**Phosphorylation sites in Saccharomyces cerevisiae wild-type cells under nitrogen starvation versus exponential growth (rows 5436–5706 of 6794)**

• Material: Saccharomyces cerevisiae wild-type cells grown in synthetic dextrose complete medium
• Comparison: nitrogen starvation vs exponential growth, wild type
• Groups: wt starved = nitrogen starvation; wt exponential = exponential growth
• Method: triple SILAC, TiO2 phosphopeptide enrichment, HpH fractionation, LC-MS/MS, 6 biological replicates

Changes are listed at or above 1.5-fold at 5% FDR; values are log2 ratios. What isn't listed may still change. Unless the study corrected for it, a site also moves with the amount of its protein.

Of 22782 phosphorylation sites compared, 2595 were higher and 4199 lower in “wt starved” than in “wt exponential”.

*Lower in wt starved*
• GDS1 S382, Protein GDS1 [P41913]	-0.9, 6/6 agree
• RCR1 T110, Protein RCR1 [P38212]	-0.9, 5/5 agree
• NGR1 T270, Negative growth regulatory protein NGR1 [P32831]	-0.9, 5/5 agree
• MSH6 T42, DNA mismatch repair protein MSH6 [Q03834]	-0.9, 6/6 agree
• VBA4 S147, Vacuolar basic amino acid transporter 4 [Q04602]	-0.9, 2/2 agree
• LYP1 S64, Lysine-specific permease [P32487]	-0.9, 3/3 agree
• NET1 S31, Nucleolar protein NET1 [P47035]	-0.9, 2/2 agree
• AGE2 S200, ADP-ribosylation factor GTPase-activating protein effector protein 2 [P40529]	-0.9, 6/6 agree
• SEN1 S1505, Helicase SEN1 [Q00416]	-0.9, 6/6 agree
• DSF2 S423, Protein DSF2 [P38213]	-0.9, 3/3 agree
• ESC1 S1517, Silent chromatin protein ESC1 [Q03661]	-0.9, 3/3 agree
• HAA1 T471, Transcriptional activator HAA1 [Q12753]	-0.9, 3/3 agree
• RPI1 S289, Negative RAS protein regulator protein [P23250]	-0.9, 5/5 agree
• PMD1 T732, Negative regulator of sporulation PMD1 [P32634]	-0.9, 4/4 agree
• SWI5 S300, Transcriptional factor SWI5 [P08153]	-0.9, 2/2 agree
• RRT14 S6, Regulator of rDNA transcription protein 14 [P40470]	-0.9, 3/3 agree
• RLM1 T385, Transcription factor RLM1 [Q12224]	-0.9, 2/2 agree
• HSL1 S1045, Probable serine/threonine-protein kinase HSL1 [P34244]	-0.9, 6/6 agree
• NUP2 T392, Nucleoporin NUP2 [P32499]	-0.9, 6/6 agree
• YSP2 S490, Membrane-anchored lipid-binding protein YSP2 [Q06681]	-0.9, 6/6 agree
• CWC2 S322, Pre-mRNA-splicing factor CWC2 [Q12046]	-0.9, 3/3 agree
• EXO84 T496, Exocyst complex component EXO84 [P38261]	-0.9, 6/6 agree
• HEK2 T352, Heterogeneous nuclear rnp K-like protein 2 [P38199]	-0.9, 2/2 agree
• TIF4631 S128, Eukaryotic initiation factor 4F subunit p150 [P39935]	-0.9, 3/3 agree
• CDH1 S42, APC/C activator protein CDH1 [P53197]	-0.9, 3/3 agree
• SGM1 S549, Protein SGM1 [P47166]	-0.9, 5/5 agree
• TPO1 T52, Polyamine transporter 1 [Q07824]	-0.8, 6/6 agree
• RAT1 S487, 5'-3' exoribonuclease 2 [Q02792]	-0.8, 6/6 agree
• MSN4 S8, Zinc finger protein MSN4 [P33749]	-0.8, 2/2 agree
• PTP3 S454, Tyrosine-protein phosphatase 3 [P40048]	-0.8, 6/6 agree
• YLR036C S7, Uncharacterized protein YLR036C [Q07986]	-0.8, 2/2 agree
• RIF1 T90, Telomere length regulator protein RIF1 [P29539]	-0.8, 3/3 agree
• KRE6 S72, Beta-glucan synthesis-associated protein KRE6 [P32486]	-0.8, 2/2 agree
• KRE6 S73, Beta-glucan synthesis-associated protein KRE6 [P32486]	-0.8, 2/2 agree
• BCK1 S331, Serine/threonine-protein kinase BCK1/SLK1/SSP31 [Q01389]	-0.8, 6/6 agree
• NUP1 S754, Nucleoporin NUP1 [P20676]	-0.8, 6/6 agree
• MYO3 S596, Myosin-3 [P36006]	-0.8, 2/2 agree
• MRN1 T106, RNA-binding protein MRN1 [Q08925]	-0.8, 3/3 agree
• YDL199C S654, Putative metabolite transport protein YDL199C [Q12407]	-0.8, 3/3 agree
• MTC1 S273, Maintenance of telomere capping protein 1 [P47018]	-0.8, 5/5 agree
• STE20 S230, Serine/threonine-protein kinase STE20 [Q03497]	-0.8, 6/6 agree
• KKQ8 S122, Probable serine/threonine-protein kinase KKQ8 [P36004]	-0.8, 2/2 agree
• MSB1 S863, Morphogenesis-related protein MSB1 [P21339]	-0.8, 6/6 agree
• DPH2 S482, 2-(3-amino-3-carboxypropyl)histidine synthase subunit 2 [P32461]	-0.8, 3/3 agree
• NAN1 S420, NET1-associated nuclear protein 1 [Q02931]	-0.8, 2/2 agree
• BRF1 T514, Transcription factor IIIB 70 kDa subunit [P29056]	-0.8, 4/4 agree
• NMA111 S24, Pro-apoptotic serine protease NMA111 [P53920]	-0.8, 3/3 agree
• SIP1 S261, SNF1 protein kinase subunit beta-1 [P32578]	-0.8, 3/3 agree
• YHR131C S511, PH domain-containing protein YHR131C [P38835]	-0.8, 6/6 agree
• SIP2 S70, SNF1 protein kinase subunit beta-2 [P34164]	-0.8, 3/3 agree
• RPG1 S925, Eukaryotic translation initiation factor 3 subunit A [P38249]	-0.8, 5/5 agree
• OAF1 S949, Oleate-activated transcription factor 1 [P39720]	-0.8, 6/6 agree
• PAN1 S748, Actin cytoskeleton-regulatory complex protein PAN1 [P32521]	-0.8, 6/6 agree
• TOS2 S367, Protein TOS2 [P50078]	-0.8, 6/6 agree
• NET1 S784, Nucleolar protein NET1 [P47035]	-0.8, 3/3 agree
• CAF120 S628, CCR4-NOT transcriptional complex subunit CAF120 [P53836]	-0.8, 6/6 agree
• SEC3 S4, Exocyst complex component SEC3 [P33332]	-0.8, 5/5 agree
• FRT1 S410, Protein HPH1 [Q99332]	-0.8, 5/5 agree
• HOF1 S337, Cytokinesis protein 2 [Q05080]	-0.8, 5/5 agree
• CHS2 S11, Chitin synthase 2 [P14180]	-0.8, 6/6 agree
• PKC1 T570, Protein kinase C-like 1 [P24583]	-0.8, 3/3 agree
• VSB1 S95, Vacuolar basic amino acid transporter VSB1 [P53273]	-0.8, 2/2 agree
• CRZ1 T352, Transcriptional regulator CRZ1 [P53968]	-0.8, 5/5 agree
• ASE1 S834, Anaphase spindle elongation protein [P50275]	-0.8, 5/6 agree
• DSF2 T341, Protein DSF2 [P38213]	-0.8, 5/5 agree
• SDS23 S56, Protein SDS23 [P53172]	-0.8, 3/3 agree
• KIN1 T614, Serine/threonine protein kinase KIN1 [P13185]	-0.8, 3/3 agree
• SAK1 T96, SNF1-activating kinase 1 [P38990]	-0.8, 2/2 agree
• KIN4 T631, Serine/threonine-protein kinase KIN4 [Q01919]	-0.8, 2/2 agree
• SEC16 S1404, COPII coat assembly protein SEC16 [P48415]	-0.8, 2/2 agree
• FUN12 T289, Eukaryotic translation initiation factor 5B [P39730]	-0.8, 5/5 agree
• DPB11 S662, DNA replication regulator DPB11 [P47027]	-0.8, 6/6 agree
• YCR023C S599, Major facilitator superfamily domain-containing protein YCR023C [P25351]	-0.8, 3/3 agree
• UGO1 S56, Mitochondrial fusion and transport protein UGO1 [Q03327]	-0.8, 6/6 agree
• BUD6 S761, Bud site selection protein 6 [P41697]	-0.8, 4/4 agree
• PAH1 S762, Phosphatidic acid phosphohydrolase 1 [P32567]	-0.8, 3/3 agree
• APL5 S700, AP-3 complex subunit delta [Q08951]	-0.8, 6/6 agree
• VTC2 S193, Vacuolar transporter chaperone complex subunit 2 [P43585]	-0.8, 6/6 agree
• FRK1 S845, Fatty acyl-CoA synthetase and RNA processing-associated kinase 1 [Q03002]	-0.8, 6/6 agree
• NDD1 S168, Nuclear division defective protein 1 [Q08887]	-0.8, 5/5 agree
• HSL1 S632, Probable serine/threonine-protein kinase HSL1 [P34244]	-0.8, 4/4 agree
• STM1 S41, Suppressor protein STM1 [P39015]	-0.8, 5/5 agree
• TIP41 S79, Type 2A phosphatase activator TIP41 [Q12199]	-0.8, 2/2 agree
• DCP2 S652, m7GpppN-mRNA hydrolase [P53550]	-0.8, 4/4 agree
• NAB6 T1058, RNA-binding protein NAB6 [Q03735]	-0.8, 2/2 agree
• ALK1 S440, Serine/threonine-protein kinase Haspin homolog ALK1 [P43633]	-0.8, 6/6 agree
• CRZ1 S427, Transcriptional regulator CRZ1 [P53968]	-0.8, 5/6 agree
• DRS1 S128, ATP-dependent RNA helicase DRS1 [P32892]	-0.8, 4/4 agree
• BDP1 T23, Transcription factor TFIIIB component B'' [P46678]	-0.8, 5/5 agree
• SEC16 S2139, COPII coat assembly protein SEC16 [P48415]	-0.8, 6/6 agree
• WSC4 S502, Cell wall integrity and stress response component 4 [P38739]	-0.8, 6/6 agree
• MYO2 S1506, Myosin-2 [P19524]	-0.8, 4/4 agree
• MSN4 S364, Zinc finger protein MSN4 [P33749]	-0.8, 6/6 agree
• YEL043W S802, Uncharacterized protein YEL043W [P32618]	-0.8, 6/6 agree
• LSB3 S315, LAS seventeen-binding protein 3 [P43603]	-0.8, 6/6 agree
• NAB3 S557, Nuclear polyadenylated RNA-binding protein 3 [P38996]	-0.8, 3/3 agree
• CCH1 S131, Calcium-channel protein CCH1 [P50077]	-0.8, 2/2 agree
• MSG5 S151, Tyrosine-protein phosphatase MSG5 [P38590]	-0.8, 6/6 agree
• CLB5 S126, S-phase entry cyclin-5 [P30283]	-0.8, 2/2 agree
• IQG1 S354, Ras GTPase-activating-like protein IQG1 [Q12280]	-0.8, 6/6 agree
• SKY1 S358, Serine/threonine-protein kinase SKY1 [Q03656]	-0.8, 6/6 agree
• GPC1 S406, Glycerophosphocholine acyltransferase 1 [P48236]	-0.8, 6/6 agree
• YAK1 T288, Dual specificity protein kinase YAK1 [P14680]	-0.8, 6/6 agree
• SLD2 S127, DNA replication regulator SLD2 [P34252]	-0.8, 6/6 agree
• STE5 S126, Protein STE5 [P32917]	-0.8, 5/5 agree
• NDD1 T319, Nuclear division defective protein 1 [Q08887]	-0.8, 6/6 agree
• VPS27 S494, Vacuolar protein sorting-associated protein 27 [P40343]	-0.8, 5/6 agree
• STE20 T218, Serine/threonine-protein kinase STE20 [Q03497]	-0.8, 6/6 agree
• WSC4 S500, Cell wall integrity and stress response component 4 [P38739]	-0.8, 5/6 agree
• DOT6 S313, Transcriptional regulatory protein DOT6 [P40059]	-0.8, 6/6 agree
• GYP1 T555, GTPase-activating protein GYP1 [Q08484]	-0.8, 6/6 agree
• ATG29 S187, Autophagy-related protein 29 [Q12092]	-0.8, 6/6 agree
• RTG3 T252, Retrograde regulation protein 3 [P38165]	-0.8, 2/2 agree
• NOP12 S20, Nucleolar protein 12 [Q08208]	-0.8, 4/4 agree
• ASE1 S64, Anaphase spindle elongation protein [P50275]	-0.8, 6/6 agree
• RAD9 T143, DNA repair protein RAD9 [P14737]	-0.8, 6/6 agree
• YGL114W T417, Putative oligopeptide transporter YGL114W [P53134]	-0.8, 3/3 agree
• SSL2 S81, General transcription and DNA repair factor IIH helicase/translocase subunit XPB/SSL2 [Q00578]	-0.8, 6/6 agree
• PTP3 S58, Tyrosine-protein phosphatase 3 [P40048]	-0.8, 5/5 agree
• NET1 S388, Nucleolar protein NET1 [P47035]	-0.8, 6/6 agree
• VHS1 S388, Serine/threonine-protein kinase VHS1 [Q03785]	-0.8, 5/5 agree
• EMP65 S22, Endoplasmic reticulum membrane protein 65 [P40085]	-0.8, 4/4 agree
• PAP1 S550, Poly(A) polymerase [P29468]	-0.8, 2/2 agree
• FUN30 S26, ATP-dependent helicase FUN30 [P31380]	-0.8, 6/6 agree
• SLI15 S436, Inner centromere protein SLI15 [P38283]	-0.8, 4/4 agree
• COS111 T438, F-box protein COS111 [P38308]	-0.8, 3/3 agree
• NDD1 T342, Nuclear division defective protein 1 [Q08887]	-0.8, 4/4 agree
• DNA2 S203, DNA replication ATP-dependent helicase/nuclease DNA2 [P38859]	-0.8, 6/6 agree
• BEM2 S19, GTPase-activating protein BEM2/IPL2 [P39960]	-0.8, 3/3 agree
• MIF2 S160, Inner kinetochore subunit MIF2 [P35201]	-0.8, 6/6 agree
• COX12 S7, Cytochrome c oxidase subunit 12, mitochondrial [Q01519]	-0.8, 5/5 agree
• BCK2 S38, Protein BCK2 [P33306]	-0.8, 3/3 agree
• BZZ1 T557, Protein BZZ1 [P38822]	-0.8, 4/4 agree
• IQG1 S49, Ras GTPase-activating-like protein IQG1 [Q12280]	-0.8, 5/5 agree
• SPT7 S1322, SAGA complex subunit SPT7 [P35177]	-0.8, 2/2 agree
• VPS34 S451, Phosphatidylinositol 3-kinase VPS34 [P22543]	-0.8, 6/6 agree
• HEL2 T10, E3 ubiquitin-protein ligase HEL2 [Q05580]	-0.8, 6/6 agree
• TOS2 S517, Protein TOS2 [P50078]	-0.8, 2/2 agree
• BUD3 T1447, Bud site selection protein 3 [P25558]	-0.8, 5/5 agree
• SYH1 S27, SMY2 homolog 2 [Q02875]	-0.8, 6/6 agree
• MSC3 T573, Meiotic sister-chromatid recombination protein 3 [Q05812]	-0.8, 6/6 agree
• ORC6 S116, Origin recognition complex subunit 6 [P38826]	-0.8, 6/6 agree
• ATG13 S384, Autophagy-related protein 13 [Q06628]	-0.8, 6/6 agree
• GIN4 S736, Serine/threonine-protein kinase GIN4 [Q12263]	-0.8, 6/6 agree
• VIP1 S1137, Inositol hexakisphosphate and diphosphoinositol-pentakisphosphate kinase [Q06685]	-0.8, 4/4 agree
• VID30 S228, GID complex subunit 1 [P53076]	-0.8, 5/5 agree
• TUP1 S233, General transcriptional corepressor TUP1 [P16649]	-0.8, 4/4 agree
• GGA2 S8, ADP-ribosylation factor-binding protein GGA2 [P38817]	-0.8, 3/3 agree
• ROM2 T387, RHO1 GDP-GTP exchange protein 2 [P51862]	-0.8, 4/4 agree
• SGM1 S576, Protein SGM1 [P47166]	-0.8, 6/6 agree
• ASE1 S856, Anaphase spindle elongation protein [P50275]	-0.8, 6/6 agree
• IQG1 S362, Ras GTPase-activating-like protein IQG1 [Q12280]	-0.8, 3/3 agree
• TIF5 T317, Eukaryotic translation initiation factor 5 [P38431]	-0.8, 5/5 agree
• RTF1 S17, RNA polymerase-associated protein RTF1 [P53064]	-0.8, 6/6 agree
• VBA4 S27 and/or T30, Vacuolar basic amino acid transporter 4 [Q04602]	-0.8, 5/6 agree
• SIR4 T39, Regulatory protein SIR4 [P11978]	-0.8, 6/6 agree
• SND1 S334, SRP-independent targeting protein 1 [Q04007]	-0.8, 6/6 agree
• ALK1 S419, Serine/threonine-protein kinase Haspin homolog ALK1 [P43633]	-0.8, 4/4 agree
• KSP1 S845, Serine/threonine-protein kinase KSP1 [P38691]	-0.8, 6/6 agree
• SCP160 S91, Protein SCP160 [P06105]	-0.8, 4/4 agree
• MCM3 T791, DNA replication licensing factor MCM3 [P24279]	-0.8, 5/6 agree
• SLK19 T221, Kinetochore protein SLK19 [Q08581]	-0.8, 2/2 agree
• MPS3 S44, Spindle pole body assembly component MPS3 [P47069]	-0.8, 5/5 agree
• NUP1 T159, Nucleoporin NUP1 [P20676]	-0.8, 6/6 agree
• ALY2 S197, Arrestin-related trafficking adapter 3 [P47029]	-0.8, 3/3 agree
• FPK1 S339, Flippase kinase 1 [P53739]	-0.8, 6/6 agree
• CDC25 T602, Cell division control protein 25 [P04821]	-0.8, 5/5 agree
• CEF1 S419, Pre-mRNA-splicing factor CEF1 [Q03654]	-0.8, 6/6 agree
• ALR1 S15, Magnesium transporter ALR1 [Q08269]	-0.8, 6/6 agree
• SGV1 T405, Serine/threonine-protein kinase BUR1 [P23293]	-0.8, 6/6 agree
• GPD1 T11, Glycerol-3-phosphate dehydrogenase [NAD(+)] 1 [Q00055]	-0.8, 4/4 agree
• BCK1 S240, Serine/threonine-protein kinase BCK1/SLK1/SSP31 [Q01389]	-0.8, 3/3 agree
• CDC25 S1264, Cell division control protein 25 [P04821]	-0.8, 2/2 agree
• HOS3 T517, Histone deacetylase HOS3 [Q02959]	-0.8, 3/3 agree
• SST2 T615, Protein SST2 [P11972]	-0.8, 5/6 agree
• BNI1 S1951, Protein BNI1 [P41832]	-0.8, 6/6 agree
• CBF1 S19, Centromere-binding protein 1 [P17106]	-0.8, 6/6 agree
• SKG3 S674, Protein SKG3 [Q06315]	-0.8, 6/6 agree
• HRK1 S536, Serine/threonine-protein kinase HRK1 [Q08732]	-0.8, 6/6 agree
• AQR1 S36, Probable transporter AQR1 [P53943]	-0.8, 2/2 agree
• AKL1 S2, Serine/threonine-protein kinase AKL1 [P38080]	-0.8, 6/6 agree
• YPL150W S17, Putative serine/threonine-protein kinase YPL150W [Q12152]	-0.8, 6/6 agree
• POL12 T153, DNA polymerase alpha subunit B [P38121]	-0.8, 6/6 agree
• PHO85 T17, Cyclin-dependent protein kinase PHO85 [P17157]	-0.8, 6/6 agree
• YML119W S4, Uncharacterized protein YML119W [Q03208]	-0.8, 6/6 agree
• LTE1 S956, Guanine nucleotide exchange factor LTE1 [P07866]	-0.8, 6/6 agree
• SEC16 S1550, COPII coat assembly protein SEC16 [P48415]	-0.8, 5/5 agree
• IRC5 S29, Uncharacterized ATP-dependent helicase IRC5 [P43610]	-0.8, 6/6 agree
• PMD1 S1501, Negative regulator of sporulation PMD1 [P32634]	-0.8, 5/5 agree
• CYK3 S351, Cytokinesis protein 3 [Q07533]	-0.8, 6/6 agree
• TAF14 S169, Transcription initiation factor TFIID subunit 14 [P35189]	-0.8, 6/6 agree
• ATG13 S643, Autophagy-related protein 13 [Q06628]	-0.8, 4/4 agree
• NUP2 S351, Nucleoporin NUP2 [P32499]	-0.8, 3/3 agree
• SMY2 S80, Protein SMY2 [P32909]	-0.8, 6/6 agree
• ASK10 S1045, Activator of SKN7 protein 10 [P48361]	-0.8, 6/6 agree
• TAF14 T141, Transcription initiation factor TFIID subunit 14 [P35189]	-0.8, 3/3 agree
• VHS2 S383, Protein VHS2 [P40463]	-0.8, 3/3 agree
• WHI4 S2, Protein WHI4 [Q07655]	-0.8, 6/6 agree
• ZAP1 S9, Zinc-responsive transcriptional regulator ZAP1 [P47043]	-0.8, 6/6 agree
• AHC1 S225, Protein AHC1 [Q12433]	-0.8, 4/4 agree
• RHO3 T218, GTP-binding protein RHO3 [Q00245]	-0.8, 2/2 agree
• ABP1 T181, Actin-binding protein [P15891]	-0.8, 6/6 agree
• MMF1 S37, Protein MMF1, mitochondrial [P40185]	-0.8, 3/3 agree
• POL1 T313, DNA polymerase alpha catalytic subunit A [P13382]	-0.8, 6/6 agree
• SKG1 T273, Suppressor of lethality of KEX2 GAS1 double null mutant protein 1 [P36169]	-0.8, 6/6 agree
• SEC65 T36, Signal recognition particle subunit SEC65 [P29478]	-0.8, 5/5 agree
• CST6 S309, ATF/CREB activator 2 [P40535]	-0.8, 4/4 agree
• YAP3 S185, AP-1-like transcription factor YAP3 [P38749]	-0.8, 6/6 agree
• ULP2 S903, Ubiquitin-like-specific protease 2 [P40537]	-0.8, 6/6 agree
• PTR3 S143, SPS-sensor component PTR3 [P43606]	-0.8, 2/2 agree
• PKH3 S834, Serine/threonine-protein kinase PKH3 [Q03306]	-0.8, 6/6 agree
• TCO89 S296, Target of rapamycin complex 1 subunit TCO89 [Q08921]	-0.8, 4/4 agree
• CAF120 S481, CCR4-NOT transcriptional complex subunit CAF120 [P53836]	-0.8, 4/4 agree
• DFM1 S310, DER1-like family member protein 1 [Q12743]	-0.8, 3/3 agree
• HLR1 S129, Protein HLR1 [Q04429]	-0.8, 6/6 agree
• DIG1 T344, Down-regulator of invasive growth 1 [Q03063]	-0.8, 3/3 agree
• NSR1 S405, Nuclear localization sequence-binding protein [P27476]	-0.8, 6/6 agree
• CHK1 S286, Serine/threonine-protein kinase CHK1 [P38147]	-0.8, 2/2 agree
• CBF1 T148, Centromere-binding protein 1 [P17106]	-0.8, 3/3 agree
• PTR3 T137, SPS-sensor component PTR3 [P43606]	-0.8, 5/5 agree
• BRF1 S515, Transcription factor IIIB 70 kDa subunit [P29056]	-0.8, 2/2 agree
• PFK2 T184, ATP-dependent 6-phosphofructokinase subunit beta [P16862]	-0.8, 6/6 agree
• AKL1 S8, Serine/threonine-protein kinase AKL1 [P38080]	-0.8, 6/6 agree
• INP2 S460, Inheritance of peroxisomes protein 2 [Q03824]	-0.8, 6/6 agree
• HPR1 T748, THO complex subunit HPR1 [P17629]	-0.8, 4/4 agree
• YOP1 S7, Protein YOP1 [Q12402]	-0.8, 6/6 agree
• VPS74 S56, Vacuolar protein sorting-associated protein 74 [Q06385]	-0.8, 5/5 agree
• STM1 S45, Suppressor protein STM1 [P39015]	-0.8, 4/4 agree
• NUG1 S512, Nuclear GTP-binding protein NUG1 [P40010]	-0.8, 6/6 agree
• ALD5 S267, Aldehyde dehydrogenase 5, mitochondrial [P40047]	-0.8, 2/2 agree
• SNA4 T116, Protein SNA4 [Q07549]	-0.8, 4/4 agree
• NUP1 S592, Nucleoporin NUP1 [P20676]	-0.8, 6/6 agree
• SGO1 S162, Shugoshin [Q08490]	-0.8, 2/2 agree
• STU1 T1080, Protein STU1 [P38198]	-0.8, 6/6 agree
• HAL1 S242, Halotolerance protein HAL1 [Q01766]	-0.8, 6/6 agree
• SND1 S575, SRP-independent targeting protein 1 [Q04007]	-0.8, 5/5 agree
• NOT3 S450, General negative regulator of transcription subunit 3 [P06102]	-0.8, 6/6 agree
• VHS2 S87, Protein VHS2 [P40463]	-0.8, 6/6 agree
• FKH2 S613, Fork head protein homolog 2 [P41813]	-0.8, 6/6 agree
• YPL150W T807, Putative serine/threonine-protein kinase YPL150W [Q12152]	-0.8, 6/6 agree
• NUP145 T431, Nucleoporin NUP145 [P49687]	-0.8, 4/4 agree
• NDD1 T265, Nuclear division defective protein 1 [Q08887]	-0.8, 6/6 agree
• PAT1 Y458, Deadenylation-dependent mRNA-decapping factor PAT1 [P25644]	-0.8, 5/5 agree
• BCK2 S430, Protein BCK2 [P33306]	-0.8, 4/4 agree
• MCM4 S96, DNA replication licensing factor MCM4 [P30665]	-0.8, 5/5 agree
• KOG1 T481, Target of rapamycin complex 1 subunit KOG1 [P38873]	-0.8, 6/6 agree
• KIC1 S512, Serine/threonine-protein kinase KIC1 [P38692]	-0.8, 6/6 agree
• NET1 S747, Nucleolar protein NET1 [P47035]	-0.8, 6/6 agree
• ISA2 S16, Iron-sulfur assembly protein 2 [Q12425]	-0.8, 3/3 agree
• MSH6 S258, DNA mismatch repair protein MSH6 [Q03834]	-0.8, 5/6 agree
• PAL1 S61, Protein PAL1 [Q05518]	-0.8, 6/6 agree
• TOS7 S274, Uncharacterized membrane protein TOS7 [Q08157]	-0.8, 6/6 agree
• TAO3 S273, Cell morphogenesis protein PAG1 [P40468]	-0.8, 4/4 agree
• YPL150W S452, Putative serine/threonine-protein kinase YPL150W [Q12152]	-0.8, 6/6 agree
• SGO1 S482, Shugoshin [Q08490]	-0.8, 6/6 agree
• SWH1 S776, Oxysterol-binding protein homolog 1 [P35845]	-0.8, 2/2 agree
• ALK1 S267, Serine/threonine-protein kinase Haspin homolog ALK1 [P43633]	-0.8, 3/3 agree
• ORC6 S254, Origin recognition complex subunit 6 [P38826]	-0.8, 4/4 agree
• CLB1 S24, G2/mitotic-specific cyclin-1 [P24868]	-0.8, 2/2 agree
• SHP1 S155, UBX domain-containing protein 1 [P34223]	-0.8, 4/4 agree
• MSB2 S1287, Signaling mucin MSB2 [P32334]	-0.8, 4/4 agree
• BUD3 S966, Bud site selection protein 3 [P25558]	-0.8, 5/5 agree
• BOI1 T166, BEM1-interacting protein 1 [P38041]	-0.8, 6/6 agree
• AKL1 S511, Serine/threonine-protein kinase AKL1 [P38080]	-0.8, 6/6 agree
• SPA2 S727, Protein SPA2 [P23201]	-0.8, 6/6 agree
• VHS3 S198, Phosphopantothenoylcysteine decarboxylase subunit VHS3 [Q08438]	-0.8, 5/5 agree
• MSH6 S145, DNA mismatch repair protein MSH6 [Q03834]	-0.8, 6/6 agree
• NET1 S679, Nucleolar protein NET1 [P47035]	-0.8, 3/3 agree
• AIM44 S428, Altered inheritance of mitochondria protein 44 [Q99299]	-0.8, 6/6 agree
• MRPS35 S150, Small ribosomal subunit protein mS45 [P53292]	-0.8, 2/2 agree
• LTE1 T614, Guanine nucleotide exchange factor LTE1 [P07866]	-0.8, 6/6 agree